## CELE_Y55F3AM.9 – Ubiquitin carboxyl-terminal hydrolase, Caenorhabditis elegans

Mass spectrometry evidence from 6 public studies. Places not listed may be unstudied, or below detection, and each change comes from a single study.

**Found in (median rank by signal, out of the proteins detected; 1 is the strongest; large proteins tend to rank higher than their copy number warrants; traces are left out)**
whole organism | rank 2200 of 4900 (3 studies, 1800 to 3400)
young adult | rank 2400 of 5400 (1 study)

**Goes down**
UV-B (60 mJ/cm2, 6 h) vs mock treatment [whole L1 larvae of Caenorhabditis elegans lin-52(n771) mutants]: 2× (n=5)

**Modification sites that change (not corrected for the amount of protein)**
K23 ubiquitination (diGly remnant on lysine) (Q9N370): rpn-6 RNAi vs empty-vector RNAi [whole day-5 adult Caenorhabditis elegans worms]: 1.7× lower (n=3)